== Mus musculus Znf691 (Zinc finger protein 691) [Q3TDE8] ==

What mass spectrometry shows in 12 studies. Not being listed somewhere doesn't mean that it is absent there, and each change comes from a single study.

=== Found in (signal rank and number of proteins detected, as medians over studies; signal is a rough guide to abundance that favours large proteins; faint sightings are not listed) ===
- microglia | #2800 of 7000 (5 studies, 1400 to 5000)

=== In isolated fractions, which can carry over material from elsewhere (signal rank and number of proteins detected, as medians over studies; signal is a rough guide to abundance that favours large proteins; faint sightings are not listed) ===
- embryonic stem cells, chromatin | #2000 of 7900 (1 study)

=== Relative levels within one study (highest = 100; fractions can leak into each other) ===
- microglia 100, cultured microglia 3

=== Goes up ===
- early pachytene vs zygotene spermatocytes [sorted male germ cells from mouse testis]: quantified only in Early pachytene (n=3)

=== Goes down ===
- activated vs naive [primary B cells from mouse lymph nodes]: 4.9-fold (n=3)
- CD3/CD28 stimulation for 48 h vs not stimulated, Foxk1 knockout [CD8+ T cells from wild-type mice]: 2.1-fold (n=4)
- APP NL-G-F knock-in vs wild type, 12 months old [CD11b-positive microglia isolated from cerebrum of mice]: 6.2-fold (n=3)
- Cln3Δex7/8 homozygous vs control, at 12 months of age [acutely isolated (CD11b MACS) microglia from mice]: 1.9-fold (n=4)
- 24 h 2D culture of primary hepatocytes vs whole liver [primary hepatocytes isolated from liver of adult male C57BL/6NTac mice and 2D-cultured vs liver of adult male C57BL/6NTac mice]: quantified only in Liver (n=8)